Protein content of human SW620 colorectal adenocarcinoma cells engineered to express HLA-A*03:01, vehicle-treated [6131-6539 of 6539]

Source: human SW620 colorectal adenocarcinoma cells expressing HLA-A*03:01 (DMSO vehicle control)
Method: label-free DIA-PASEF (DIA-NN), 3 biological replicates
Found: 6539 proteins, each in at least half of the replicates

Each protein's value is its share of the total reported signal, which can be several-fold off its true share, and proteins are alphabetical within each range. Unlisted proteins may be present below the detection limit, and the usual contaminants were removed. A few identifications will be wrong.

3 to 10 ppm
ABL1 (Tyrosine-protein kinase ABL1) [P00519]; ACOX3 (Peroxisomal acyl-coenzyme A oxidase 3) [O15254]; ACSF2 (Medium-chain acyl-CoA ligase ACSF2, mitochondrial) [Q96CM8]; ADARB1 (Double-stranded RNA-specific editase 1) [P78563]; ADCY6 (Adenylate cyclase type 6) [O43306]; ALKBH8 (tRNA (carboxymethyluridine(34)-5-O)-methyltransferase ALKBH8) [Q96BT7]; AMIGO2 (Amphoterin-induced protein 2) [Q86SJ2]; ANGEL2 (Protein angel homolog 2) [Q5VTE6]; ANK2 (Ankyrin-2) [Q01484]; ANKRD11 (Ankyrin repeat domain-containing protein 11) [Q6UB99]; AP3B2 (AP-3 complex subunit beta-2) [Q13367]; AP4M1 (AP-4 complex subunit mu-1) [O00189]; AP5S1 (AP-5 complex subunit sigma-1) [Q9NUS5]; APPL2 (DCC-interacting protein 13-beta) [Q8NEU8]; ARHGAP11A (Rho GTPase-activating protein 11A) [Q6P4F7]; ARHGAP21 (Rho GTPase-activating protein 21) [Q5T5U3]; ARHGAP42 (Rho GTPase-activating protein 42) [A6NI28]; ARL5A (ADP-ribosylation factor-like protein 5A) [Q9Y689]; ARNT (Aryl hydrocarbon receptor nuclear translocator) [P27540]; AS3MT (Arsenite methyltransferase) [Q9HBK9]; ASPM (Abnormal spindle-like microcephaly-associated protein) [Q8IZT6]; ATAD5 (ATPase family AAA domain-containing protein 5) [Q96QE3]; ATAT1 (Alpha-tubulin N-acetyltransferase 1) [Q5SQI0]; ATG4A (Cysteine protease ATG4A) [Q8WYN0]; ATP13A2 (Polyamine-transporting ATPase 13A2) [Q9NQ11]; ATP9A (Probable phospholipid-transporting ATPase IIA) [O75110]; B4GALT3 (Beta-1,4-galactosyltransferase 3) [O60512]; B4GALT5 (Beta-1,4-galactosyltransferase 5) [O43286]; BARD1 (BRCA1-associated RING domain protein 1) [Q99728]; BCORL1 (BCL-6 corepressor-like protein 1) [Q5H9F3].
BIRC5 (Baculoviral IAP repeat-containing protein 5) [O15392]; BLOC1S4 (Biogenesis of lysosome-related organelles complex 1 subunit 4) [Q9NUP1]; BLTP3B (Bridge-like lipid transfer protein family member 3B) [A0JNW5]; BRCA1 (Breast cancer type 1 susceptibility protein) [P38398]; BRF1 (Transcription factor IIIB 90 kDa subunit) [Q92994]; BRPF1 (Peregrin) [P55201]; BUB1 (Mitotic checkpoint serine/threonine-protein kinase BUB1) [O43683]; C2CD3 (C2 domain-containing protein 3) [Q4AC94]; C7orf25 (UPF0415 protein C7orf25) [Q9BPX7]; CA2 (Carbonic anhydrase 2) [P00918]; CABIN1 (Calcineurin-binding protein cabin-1) [Q9Y6J0]; CARD10 (Caspase recruitment domain-containing protein 10) [Q9BWT7]; CCDC174 (Coiled-coil domain-containing protein 174) [Q6PII3]; CCDC77 (Coiled-coil domain-containing protein 77) [Q9BR77]; CCND1 (G1/S-specific cyclin-D1) [P24385]; CD44 (CD44 antigen) [P16070]; CDAN1 (Codanin-1) [Q8IWY9]; CDC42BPG (Serine/threonine-protein kinase MRCK gamma) [Q6DT37]; CDK19 (Cyclin-dependent kinase 19) [Q9BWU1]; CDKN2B (Cyclin-dependent kinase 4 inhibitor B) [P42772]; CENPQ (Centromere protein Q) [Q7L2Z9]; CEP120 (Centrosomal protein of 120 kDa) [Q8N960]; CEP170B (Centrosomal protein of 170 kDa protein B) [Q9Y4F5]; CEP350 (Centrosome-associated protein 350) [Q5VT06]; CEP78 (Centrosomal protein of 78 kDa) [Q5JTW2]; CFAP410 (Cilia- and flagella-associated protein 410) [O43822]; CGNL1 (Cingulin-like protein 1) [Q0VF96]; CHD6 (Chromodomain-helicase-DNA-binding protein 6) [Q8TD26]; CHFR (E3 ubiquitin-protein ligase CHFR) [Q96EP1]; CHN1 (N-chimaerin) [P15882].
CIC (Protein capicua homolog) [Q96RK0]; CLSPN (Claspin) [Q9HAW4]; COMMD7 (COMM domain-containing protein 7) [Q86VX2]; COP1 (E3 ubiquitin-protein ligase COP1) [Q8NHY2]; COX10 (Protoheme IX farnesyltransferase, mitochondrial) [Q12887]; CRYL1 (Lambda-crystallin homolog) [Q9Y2S2]; CTNNAL1 (Alpha-catulin) [Q9UBT7]; CTSH (Pro-cathepsin H) [P09668]; CXXC1 (CXXC-type zinc finger protein 1) [Q9P0U4]; CXXC5 (CXXC-type zinc finger protein 5) [Q7LFL8]; DAAM1 (Disheveled-associated activator of morphogenesis 1) [Q9Y4D1]; DALRD3 (DALR anticodon-binding domain-containing protein 3) [Q5D0E6]; DCAF12 (DDB1- and CUL4-associated factor 12) [Q5T6F0]; DCAF5 (DDB1- and CUL4-associated factor 5) [Q96JK2]; DENND1A (DENN domain-containing protein 1A) [Q8TEH3]; DENND4A (C-myc promoter-binding protein) [Q7Z401]; DENND6A (Protein DENND6A) [Q8IWF6]; DGAT2L6 (Diacylglycerol O-acyltransferase 2-like protein 6) [Q6ZPD8]; DGKH (Diacylglycerol kinase eta) [Q86XP1]; DGKZ (Diacylglycerol kinase zeta) [Q13574]; DHRS3 (Short-chain dehydrogenase/reductase 3) [O75911]; DHX32 (Putative pre-mRNA-splicing factor ATP-dependent RNA helicase DHX32) [Q7L7V1]; DLG5 (Disks large homolog 5) [Q8TDM6]; DMXL2 (DmX-like protein 2) [Q8TDJ6]; DNMT3B (DNA (cytosine-5)-methyltransferase 3B) [Q9UBC3]; DOCK4 (Dedicator of cytokinesis protein 4) [Q8N1I0]; DOCK5 (Dedicator of cytokinesis protein 5) [Q9H7D0]; DPY19L3 (Protein C-mannosyl-transferase DPY19L3) [Q6ZPD9]; DUSP22 (Dual specificity protein phosphatase 22) [Q9NRW4]; EAF1 (ELL-associated factor 1) [Q96JC9].
EHBP1L1 (EH domain-binding protein 1-like protein 1) [Q8N3D4]; EIF2AK3 (Eukaryotic translation initiation factor 2-alpha kinase 3) [Q9NZJ5]; ENTPD6 (Ectonucleoside triphosphate diphosphohydrolase 6) [O75354]; EPB41L5 (Band 4.1-like protein 5) [Q9HCM4]; EPC1 (Enhancer of polycomb homolog 1) [Q9H2F5]; EPC2 (Enhancer of polycomb homolog 2) [Q52LR7]; EPHX2 (Bifunctional epoxide hydrolase 2) [P34913]; ERCC1 (DNA excision repair protein ERCC-1) [P07992]; ERCC6 (DNA excision repair protein ERCC-6) [Q03468]; ERICH6B (Glutamate-rich protein 6B) [Q5W0A0]; ESCO1 (N-acetyltransferase ESCO1) [Q5FWF5]; ESS2 (Splicing factor ESS-2 homolog) [Q96DF8]; ETV6 (Transcription factor ETV6) [P41212]; F13A1 (Coagulation factor XIII A chain) [P00488]; FABP6 (Gastrotropin) [P51161]; FADS3 (Fatty acid desaturase 3) [Q9Y5Q0]; FAM111A (Serine protease FAM111A) [Q96PZ2]; FAM185A (Protein FAM185A) [Q8N0U4]; FAM193A (Protein FAM193A) [P78312]; FAM199X (Protein FAM199X) [Q6PEV8]; FAM83G (Protein FAM83G) [A6ND36]; FANCA (Fanconi anemia group A protein) [O15360]; FANCG (Fanconi anemia group G protein) [O15287]; FARP2 (FERM, ARHGEF and pleckstrin domain-containing protein 2) [O94887]; FBXL15 (F-box/LRR-repeat protein 15) [Q9H469]; FBXL3 (F-box/LRR-repeat protein 3) [Q9UKT7]; FBXO11 (F-box only protein 11) [Q86XK2]; FCHO2 (F-BAR domain only protein 2) [Q0JRZ9]; FCSK (L-fucose kinase) [Q8N0W3]; FGD4 (FYVE, RhoGEF and PH domain-containing protein 4) [Q96M96].
FIGNL1 (Fidgetin-like protein 1) [Q6PIW4]; FKBPL (FK506-binding protein-like) [Q9UIM3]; FMN1 (Formin-1) [Q68DA7]; FMNL3 (Formin-like protein 3) [Q8IVF7]; FNDC3B (Fibronectin type III domain-containing protein 3B) [Q53EP0]; FYCO1 (FYVE and coiled-coil domain-containing protein 1) [Q9BQS8]; GALNT1 (Polypeptide N-acetylgalactosaminyltransferase 1) [Q10472]; GALNT16 (Polypeptide N-acetylgalactosaminyltransferase 16) [Q8N428]; GALT (Galactose-1-phosphate uridylyltransferase) [P07902]; GAP43 (Neuromodulin) [P17677]; GFER (FAD-linked sulfhydryl oxidase ALR) [P55789]; GMFG (Glia maturation factor gamma) [O60234]; GMIP (GEM-interacting protein) [Q9P107]; GNA12 (Guanine nucleotide-binding protein subunit alpha-12) [Q03113]; GNG12 (Guanine nucleotide-binding protein G(I)/G(S)/G(O) subunit gamma-12) [Q9UBI6]; GPBP1L1 (Vasculin-like protein 1) [Q9HC44]; GPC1 (Glypican-1) [P35052]; GPCPD1 (Glycerophosphocholine phosphodiesterase GPCPD1) [Q9NPB8]; GPR39 (G-protein coupled receptor 39) [O43194]; GPX8 (Probable glutathione peroxidase 8) [Q8TED1]; GRAMD2B (GRAM domain-containing protein 2B) [Q96HH9]; GRB10 (Growth factor receptor-bound protein 10) [Q13322]; GRK6 (G protein-coupled receptor kinase 6) [P43250]; HAAO (3-hydroxyanthranilate 3,4-dioxygenase) [P46952]; HEATR5A (HEAT repeat-containing protein 5A) [Q86XA9]; HEATR6 (HEAT repeat-containing protein 6) [Q6AI08]; HELB (DNA helicase B) [Q8NG08]; HERC2 (E3 ubiquitin-protein ligase HERC2) [O95714]; HERPUD1 (Homocysteine-responsive endoplasmic reticulum-resident ubiquitin-like domain member 1 protein) [Q15011]; HEXD (Hexosaminidase D) [Q8WVB3].
HGH1 (Protein HGH1 homolog) [Q9BTY7]; HID1 (Protein HID1) [Q8IV36]; HJURP (Holliday junction recognition protein) [Q8NCD3]; HNF1A (Hepatocyte nuclear factor 1-alpha) [P20823]; HOMER1 (Homer protein homolog 1) [Q86YM7]; ICE1 (Little elongation complex subunit 1) [Q9Y2F5]; IFT80 (Intraflagellar transport protein 80 homolog) [Q9P2H3]; INIP (SOSS complex subunit C) [Q9NRY2]; INPP4A (Inositol polyphosphate-4-phosphatase type I A) [Q96PE3]; IQGAP3 (Ras GTPase-activating-like protein IQGAP3) [Q86VI3]; IRS1 (Insulin receptor substrate 1) [P35568]; ISG20 (Interferon-stimulated gene 20 kDa protein) [Q96AZ6]; KANSL1 (KAT8 regulatory NSL complex subunit 1) [Q7Z3B3]; KAT14 (Cysteine-rich protein 2-binding protein) [Q9H8E8]; KBTBD6 (Kelch repeat and BTB domain-containing protein 6) [Q86V97]; KDM3A (Lysine-specific demethylase 3A) [Q9Y4C1]; KDM4B (Lysine-specific demethylase 4B) [O94953]; KIAA1217 (Sickle tail protein homolog) [Q5T5P2]; KIF18B (Kinesin-like protein KIF18B) [Q86Y91]; KIFC3 (Kinesin-like protein KIFC3) [Q9BVG8]; KLF16 (Krueppel-like factor 16) [Q9BXK1]; KLHL18 (Kelch-like protein 18) [O94889]; KPNA7 (Importin subunit alpha-8) [A9QM74]; KRIT1 (Krev interaction trapped protein 1) [O00522]; KRT7 (Keratin, type II cytoskeletal 7) [P08729]; LGR6 (Leucine-rich repeat-containing G-protein coupled receptor 6) [Q9HBX8]; LRIF1 (Ligand-dependent nuclear receptor-interacting factor 1) [Q5T3J3]; LRR1 (Leucine-rich repeat protein 1) [Q96L50]; LRRC8E (Volume-regulated anion channel subunit LRRC8E) [Q6NSJ5]; LZTR1 (Leucine-zipper-like transcriptional regulator 1) [Q8N653].
MAGI3 (Membrane-associated guanylate kinase, WW and PDZ domain-containing protein 3) [Q5TCQ9]; MAP3K2 (Mitogen-activated protein kinase kinase kinase 2) [Q9Y2U5]; MAPK12 (Mitogen-activated protein kinase 12) [P53778]; MAPKAPK5 (MAP kinase-activated protein kinase 5) [Q8IW41]; MAPRE3 (Microtubule-associated protein RP/EB family member 3) [Q9UPY8]; MARF1 (Meiosis regulator and mRNA stability factor 1) [Q9Y4F3]; MB21D2 (Nucleotidyltransferase MB21D2) [Q8IYB1]; MBIP (MAP3K12-binding inhibitory protein 1) [Q9NS73]; MCFD2 (Multiple coagulation factor deficiency protein 2) [Q8NI22]; MCL1 (Induced myeloid leukemia cell differentiation protein Mcl-1) [Q07820]; MCM8 (DNA helicase MCM8) [Q9UJA3]; MED26 (Mediator of RNA polymerase II transcription subunit 26) [O95402]; MICALL1 (MICAL-like protein 1) [Q8N3F8]; MIDEAS (Mitotic deacetylase-associated SANT domain protein) [Q6PJG2]; MINK1 (Misshapen-like kinase 1) [Q8N4C8]; MKNK1 (MAP kinase-interacting serine/threonine-protein kinase 1) [Q9BUB5]; MLLT6 (Protein AF-17) [P55198]; MOSPD1 (Motile sperm domain-containing protein 1) [Q9UJG1]; MPZL2 (Myelin protein zero-like protein 2) [O60487]; MRS2 (Magnesium transporter MRS2 homolog, mitochondrial) [Q9HD23]; MRTFA (Myocardin-related transcription factor A) [Q969V6]; MRTFB (Myocardin-related transcription factor B) [Q9ULH7]; MSLN (Mesothelin) [Q13421]; MTERF1 (Transcription termination factor 1, mitochondrial) [Q99551]; MTFR1L (Mitochondrial fission regulator 1-like) [Q9H019]; MTFR2 (Mitochondrial fission regulator 2) [Q6P444]; MTG2 (Mitochondrial ribosome-associated GTPase 2) [Q9H4K7]; MTR (Methionine synthase) [Q99707]; MTRF1 (Peptide chain release factor 1, mitochondrial) [O75570]; MUL1 (Mitochondrial ubiquitin ligase activator of NFKB 1) [Q969V5].
MUS81 (Structure-specific endonuclease subunit MUS81) [Q96NY9]; MYSM1 (Deubiquitinase MYSM1) [Q5VVJ2]; N4BP2 (NEDD4-binding protein 2) [Q86UW6]; NAGPA (N-acetylglucosamine-1-phosphodiester alpha-N-acetylglucosaminidase) [Q9UK23]; NBEAL2 (Neurobeachin-like protein 2) [Q6ZNJ1]; NCK2 (Cytoplasmic protein NCK2) [O43639]; NCOA1 (Nuclear receptor coactivator 1) [Q15788]; NDRG1 (Protein NDRG1) [Q92597]; NEIL2 (Endonuclease 8-like 2) [Q969S2]; NET1 (Neuroepithelial cell-transforming gene 1 protein) [Q7Z628]; NFIL3 (Nuclear factor interleukin-3-regulated protein) [Q16649]; NGEF (Ephexin-1) [Q8N5V2]; NGFR (Tumor necrosis factor receptor superfamily member 16) [P08138]; NHSL3 (NHS-like protein 3) [Q9P206]; NQO2 (Ribosyldihydronicotinamide dehydrogenase [quinone]) [P16083]; NR2F6 (Nuclear receptor subfamily 2 group F member 6) [P10588]; NSD1 (Histone-lysine N-methyltransferase, H3 lysine-36 specific) [Q96L73]; NUDT12 (NAD-capped RNA hydrolase NUDT12) [Q9BQG2]; OMA1 (Metalloendopeptidase OMA1, mitochondrial) [Q96E52]; OPLAH (5-oxoprolinase) [O14841]; OPTN (Optineurin) [Q96CV9]; PARP16 (Protein mono-ADP-ribosyltransferase PARP16) [Q8N5Y8]; PARP9 (Protein mono-ADP-ribosyltransferase PARP9) [Q8IXQ6]; PASK (PAS domain-containing serine/threonine-protein kinase) [Q96RG2]; PBLD (Phenazine biosynthesis-like domain-containing protein) [P30039]; PCDH19 (Protocadherin-19) [Q8TAB3]; PCK1 (Phosphoenolpyruvate carboxykinase, cytosolic [GTP]) [P35558]; PCNX3 (Pecanex-like protein 3) [Q9H6A9]; PDCD7 (Programmed cell death protein 7) [Q8N8D1]; PDE4DIP (Myomegalin) [Q5VU43].
PI4K2B (Phosphatidylinositol 4-kinase type 2-beta) [Q8TCG2]; PIAS4 (E3 SUMO-protein ligase PIAS4) [Q8N2W9]; PIEZO1 (Piezo-type mechanosensitive ion channel component 1) [Q92508]; PIGG (GPI ethanolamine phosphate transferase 2, catalytic subunit) [Q5H8A4]; PIGQ (Phosphatidylinositol N-acetylglucosaminyltransferase subunit Q) [Q9BRB3]; PITX1 (Pituitary homeobox 1) [P78337]; PJA2 (E3 ubiquitin-protein ligase Praja-2) [O43164]; PLD2 (Phospholipase D2) [O14939]; PLXNA1 (Plexin-A1) [Q9UIW2]; PNPLA4 (Patatin-like phospholipase domain-containing protein 4) [P41247]; POLR2I (DNA-directed RNA polymerase II subunit RPB9) [P36954]; PPIP5K1 (Inositol hexakisphosphate and diphosphoinositol-pentakisphosphate kinase 1) [Q6PFW1]; PPP1R12C (Protein phosphatase 1 regulatory subunit 12C) [Q9BZL4]; PPP1R3D (Protein phosphatase 1 regulatory subunit 3D) [O95685]; PRELID3B (PRELI domain containing protein 3B) [Q9Y3B1]; PRKD3 (Serine/threonine-protein kinase D3) [O94806]; PRMT9 (Protein arginine N-methyltransferase 9) [Q6P2P2]; PROSER1 (Proline and serine-rich protein 1) [Q86XN7]; PRR11 (Proline-rich protein 11) [Q96HE9]; PSMB10 (Proteasome subunit beta type-10) [P40306]; PSRC1 (Proline/serine-rich coiled-coil protein 1) [Q6PGN9]; PXMP4 (Peroxisomal membrane protein 4) [Q9Y6I8]; Q6ZMK1; RAB3D (Ras-related protein Rab-3D) [O95716]; RAD51D (DNA repair protein RAD51 homolog 4) [O75771]; RALBP1 (RalA-binding protein 1) [Q15311]; RALGAPA2 (Ral GTPase-activating protein subunit alpha-2) [Q2PPJ7]; RASAL1 (RasGAP-activating-like protein 1) [O95294]; RASAL2 (Ras GTPase-activating protein nGAP) [Q9UJF2]; RBL1 (Retinoblastoma-like protein 1) [P28749].
RBM23 (Probable RNA-binding protein 23) [Q86U06]; RCBTB1 (RCC1 and BTB domain-containing protein 1) [Q8NDN9]; RCCD1 (RCC1 domain-containing protein 1) [A6NED2]; RECQL4 (ATP-dependent DNA helicase Q4) [O94761]; RELCH (RAB11-binding protein RELCH) [Q9P260]; RGP1 (RAB6A-GEF complex partner protein 2) [Q92546]; RGS10 (Regulator of G-protein signaling 10) [O43665]; RILPL1 (RILP-like protein 1) [Q5EBL4]; RIMOC1 (RAB7A-interacting MON1-CCZ1 complex subunit 1) [A6NDU8]; RIN1 (Ras and Rab interactor 1) [Q13671]; RMDN2 (Regulator of microtubule dynamics protein 2) [Q96LZ7]; RMI1 (RecQ-mediated genome instability protein 1) [Q9H9A7]; RNF10 (E3 ubiquitin-protein ligase RNF10) [Q8N5U6]; RNF41 (E3 ubiquitin-protein ligase NRDP1) [Q9H4P4]; RPGR (X-linked retinitis pigmentosa GTPase regulator) [Q92834]; RPUSD1 (RNA pseudouridylate synthase domain-containing protein 1) [Q9UJJ7]; RTEL1 (Regulator of telomere elongation helicase 1) [Q9NZ71]; SAMD4B (Protein Smaug homolog 2) [Q5PRF9]; SBF2 (Myotubularin-related protein 13) [Q86WG5]; SDSL (Serine dehydratase-like) [Q96GA7]; SEPHS2 (Selenide, water dikinase 2) [Q99611]; SEPSECS (O-phosphoseryl-tRNA(Sec) selenium transferase) [Q9HD40]; SEPTIN3 (Neuronal-specific septin-3) [Q9UH03]; SERAC1 (Protein SERAC1) [Q96JX3]; SERPINE1 (Plasminogen activator inhibitor 1) [P05121]; SETD9 (SET domain-containing protein 9) [Q8NE22]; SGO1 (Shugoshin 1) [Q5FBB7]; SH2D3A (SH2 domain-containing protein 3A) [Q9BRG2]; SH3RF1 (E3 ubiquitin-protein ligase SH3RF1) [Q7Z6J0]; SIGIRR (Single Ig IL-1-related receptor) [Q6IA17].
SIK2 (Serine/threonine-protein kinase SIK2) [Q9H0K1]; SKA1 (SKA complex subunit 1) [Q96BD8]; SKA3 (Spindle and kinetochore-associated protein 3) [Q8IX90]; SLC25A16 (Solute carrier family 25 member 16) [P16260]; SLC25A25 (Mitochondrial adenyl nucleotide antiporter SLC25A25) [Q6KCM7]; SLC26A2 (Sulfate transporter) [P50443]; SLC27A1 (Long-chain fatty acid transport protein 1) [Q6PCB7]; SLCO4A1 (Solute carrier organic anion transporter family member 4A1) [Q96BD0]; SMAD2 (Mothers against decapentaplegic homolog 2) [Q15796]; SMARCAL1 (SWI/SNF-related matrix-associated actin-dependent regulator of chromatin subfamily A-like protein 1) [Q9NZC9]; SMOX (Spermine oxidase) [Q9NWM0]; SMPD1 (Sphingomyelin phosphodiesterase) [P17405]; SNAP47 (Synaptosomal-associated protein 47) [Q5SQN1]; SNAPIN (SNARE-associated protein Snapin) [O95295]; SNRNP48 (U11/U12 small nuclear ribonucleoprotein 48 kDa protein) [Q6IEG0]; SNX13 (Sorting nexin-13) [Q9Y5W8]; SNX30 (Sorting nexin-30) [Q5VWJ9]; SOX5 (Transcription factor SOX-5) [P35711]; SPG11 (Spatacsin) [Q96JI7]; STARD13 (StAR-related lipid transfer protein 13) [Q9Y3M8]; SUV39H2 (Histone-lysine N-methyltransferase SUV39H2) [Q9H5I1]; SYN1 (Synapsin-1) [P17600]; SYT11 (Synaptotagmin-11) [Q9BT88]; SYT14P1 (Putative synaptotagmin-14-like protein) [Q58G82]; TAF1A (TATA box-binding protein-associated factor RNA polymerase I subunit A) [Q15573]; TAF1C (TATA box-binding protein-associated factor RNA polymerase I subunit C) [Q15572]; TAGLN (Transgelin) [Q01995]; TANGO2 (Transport and Golgi organization protein 2 homolog) [Q6ICL3]; TAPBPL (Tapasin-related protein) [Q9BX59]; TASP1 (Threonine aspartase 1) [Q9H6P5].
TBC1D10A (TBC1 domain family member 10A) [Q9BXI6]; TBC1D16 (TBC1 domain family member 16) [Q8TBP0]; TBC1D20 (TBC1 domain family member 20) [Q96BZ9]; TBC1D31 (TBC1 domain family member 31) [Q96DN5]; TBX2 (T-box transcription factor TBX2) [Q13207]; TECPR2 (Tectonin beta-propeller repeat-containing protein 2) [O15040]; TENT2 (Poly(A) RNA polymerase GLD2) [Q6PIY7]; THAP4 (Peroxynitrite isomerase THAP4) [Q8WY91]; TMEM161B (Transmembrane protein 161B) [Q8NDZ6]; TMEM164 (Transmembrane protein 164) [Q5U3C3]; TMEM186 (Transmembrane protein 186) [Q96B77]; TMEM94 (Transmembrane protein 94) [Q12767]; TMLHE (Trimethyllysine dioxygenase, mitochondrial) [Q9NVH6]; TMPPE (Transmembrane protein with metallophosphoesterase domain) [Q6ZT21]; TNFRSF10A (Tumor necrosis factor receptor superfamily member 10A) [O00220]; TNRC18 (Trinucleotide repeat-containing gene 18 protein) [O15417]; TRAPPC6B (Trafficking protein particle complex subunit 6B) [Q86SZ2]; TRIM14 (Tripartite motif-containing protein 14) [Q14142]; TSC1 (Hamartin) [Q92574]; TSC2 (Tuberin) [P49815]; TTC13 (Tetratricopeptide repeat protein 13) [Q8NBP0]; TTC14 (Tetratricopeptide repeat protein 14) [Q96N46]; TUBGCP5 (Gamma-tubulin complex component 5) [Q96RT8]; TUT1 (Speckle targeted PIP5K1A-regulated poly(A) polymerase) [Q9H6E5]; TXNDC16 (Thioredoxin domain-containing protein 16) [Q9P2K2]; TYK2 (Non-receptor tyrosine-protein kinase TYK2) [P29597]; UBE3D (E3 ubiquitin-protein ligase E3D) [Q7Z6J8]; UBN1 (Ubinuclein-1) [Q9NPG3]; UHRF2 (E3 ubiquitin-protein ligase UHRF2) [Q96PU4]; UMAD1 (UBAP1-MVB12-associated (UMA)-domain containing protein 1) [C9J7I0].
VMP1 (Vacuole membrane protein 1) [Q96GC9]; VPS37A (Vacuolar protein sorting-associated protein 37A) [Q8NEZ2]; WASHC2C (WASH complex subunit 2C) [Q9Y4E1]; WASL (Actin nucleation-promoting factor WASL) [O00401]; WDR19 (WD repeat-containing protein 19) [Q8NEZ3]; WDR24 (GATOR2 complex protein WDR24) [Q96S15]; WDR54 (WD repeat-containing protein 54) [Q9H977]; WDR83 (WD repeat domain-containing protein 83) [Q9BRX9]; YAE1 (Protein YAE1 homolog) [Q9NRH1]; YDJC (Carbohydrate deacetylase) [A8MPS7]; YOD1 (Ubiquitin thioesterase OTU1) [Q5VVQ6]; ZBTB1 (Zinc finger and BTB domain-containing protein 1) [Q9Y2K1]; ZBTB11 (Zinc finger and BTB domain-containing protein 11) [O95625]; ZBTB2 (Zinc finger and BTB domain-containing protein 2) [Q8N680]; ZBTB43 (Zinc finger and BTB domain-containing protein 43) [O43298]; ZDHHC6 (Palmitoyltransferase ZDHHC6) [Q9H6R6]; ZFAND3 (AN1-type zinc finger protein 3) [Q9H8U3]; ZFHX3 (Zinc finger homeobox protein 3) [Q15911]; ZFP62 (Zinc finger protein 62 homolog) [Q8NB50]; ZFYVE26 (Zinc finger FYVE domain-containing protein 26) [Q68DK2]; ZHX2 (Zinc fingers and homeoboxes protein 2) [Q9Y6X8]; ZMYM1 (Zinc finger MYM-type protein 1) [Q5SVZ6]; ZNF121 (Zinc finger protein 121) [P58317]; ZNF217 (Zinc finger protein 217) [O75362]; ZNF22 (Zinc finger protein 22) [P17026]; ZNF292 (Zinc finger protein 292) [O60281]; ZNF451 (E3 SUMO-protein ligase ZNF451) [Q9Y4E5]; ZNF672 (Zinc finger protein 672) [Q499Z4]; ZNF770 (Zinc finger protein 770) [Q6IQ21]; ZNF845 (Zinc finger protein 845) [Q96IR2].

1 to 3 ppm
ABITRAM (Protein Abitram) [Q9NX38]; ARMC9 (LisH domain-containing protein ARMC9) [Q7Z3E5]; ATP7B (Copper-transporting ATPase 2) [P35670]; CHCHD4 (Mitochondrial intermembrane space import and assembly protein 40) [Q8N4Q1]; EXTL3 (Exostosin-like 3) [O43909]; ITGA3 (Integrin alpha-3) [P26006]; KAT6A (Histone acetyltransferase KAT6A) [Q92794]; KPTN (KICSTOR complex protein kaptin) [Q9Y664]; MAPK7 (Mitogen-activated protein kinase 7) [Q13164].
NEO1 (Neogenin) [Q92859]; PRDM2 (PR domain zinc finger protein 2) [Q13029]; SAMD9 (Sterile alpha motif domain-containing protein 9) [Q5K651]; STN1 (CST complex subunit STN1) [Q9H668]; TBC1D8 (TBC1 domain family member 8) [O95759]; TMEM131L (Transmembrane protein 131-like) [A2VDJ0]; TMEM62 (Transmembrane protein 62) [Q0P6H9]; TUFT1 (Tuftelin) [Q9NNX1]; TYRO3 (Tyrosine-protein kinase receptor TYRO3) [Q06418].
ZNF646 (Zinc finger protein 646) [O15015].